Equus caballus HSPA12A, Heat shock protein family A (Hsp70) member 12A

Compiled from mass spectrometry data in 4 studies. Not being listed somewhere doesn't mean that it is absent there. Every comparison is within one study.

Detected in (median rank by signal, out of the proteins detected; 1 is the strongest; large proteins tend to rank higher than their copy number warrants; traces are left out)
• common digital extensor tendon | no. 860 of 3800 (1 study)
• right ventricle | no. 980 of 4600 (1 study)
• right atrium | no. 1100 of 4800 (1 study)
• superficial digital flexor tendon | no. 1100 of 4600 (1 study)
• deep digital flexor tendon | no. 1100 of 3900 (1 study)
• left ventricle | no. 1400 of 3600 (2 studies, 1100 to 1800)
• left atrium | no. 1500 of 3800 (2 studies, 1100 to 1900)
• endometrium | no. 1300 of 2000 (1 study)